**Arabidopsis thaliana SNX1 Sorting nexin 1**

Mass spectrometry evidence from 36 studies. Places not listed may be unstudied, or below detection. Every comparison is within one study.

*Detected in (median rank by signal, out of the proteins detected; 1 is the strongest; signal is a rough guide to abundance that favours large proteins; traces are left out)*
• seed: #990 of 7800 (1 study)
• leaf epidermis: #750 of 3700 (1 study)
• leaf epidermis (Arabidopsis thaliana with Fusarium graminearum): #780 of 3600 (1 study)
• dry seed: #760 of 2800 (1 study)
• cell suspension culture: #1600 of 4800 (1 study)
• cultured cells: #1800 of 5100 (2 studies, 1700 to 1900)
• root: #2200 of 6600 (5 studies, 1300 to 2900)
• embryo: #1200 of 1900 (1 study)
• seedling: #2000 of 4900 (13 studies, middle half 1800 to 2900)
• leaf: #1800 of 3800 (2 studies, 1400 to 2300)
• shoot: #2900 of 6000 (3 studies, 1200 to 3300)
• whole plant: #2600 of 4600 (5 studies, 1800 to 2700)
• rosette: #2700 of 4600 (2 studies, 2200 to 3100)
• mature pollen: #2600 of 3700 (1 study)

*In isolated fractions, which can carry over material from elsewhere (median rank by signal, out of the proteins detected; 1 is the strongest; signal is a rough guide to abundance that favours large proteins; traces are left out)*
• cultured cells, clathrin-coated vesicles: #48 of 3400 (1 study)
• seed, monosomes: #1700 of 6300 (1 study)

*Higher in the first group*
• seeds of Arabidopsis thaliana accession Cvi-0 vs seeds of Arabidopsis thaliana accession Col-0 | Cvi-0 vs Col-0, imbibed seeds, monosomal fraction | 3x (n=3)
• seeds of Arabidopsis thaliana accession Cvi-0 vs seeds of Arabidopsis thaliana accession Col-0 | Cvi-0 vs Col-0, imbibed seeds, polysomal fraction | 4.8x (n=3)

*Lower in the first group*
• Arabidopsis thaliana Col-0 plants | carbon starvation vs control with carbon | 1.5x (n=4)